At2g30530 (thale cress) hypothetical protein, Arabidopsis thaliana

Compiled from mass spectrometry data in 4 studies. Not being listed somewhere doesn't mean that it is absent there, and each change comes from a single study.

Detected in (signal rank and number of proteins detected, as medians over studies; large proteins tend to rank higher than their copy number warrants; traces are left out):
  seedling	rank 3100 of 5800 (1 study)

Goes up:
  150 mM NaCl for 2 days vs untreated, in Col-0, in seedlings of Arabidopsis thaliana Col-0: 2.1x (n=3)
  nitrogen starvation vs control with nitrogen, in atg7 knockout, in Arabidopsis thaliana plants: 5.5x (n=4)

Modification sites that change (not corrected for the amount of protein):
  S131 phosphorylation (AT2G30530): phosphate vs phosphate-starved, in Arabidopsis thaliana suspension cell cultures: 3.5x lower (n=4)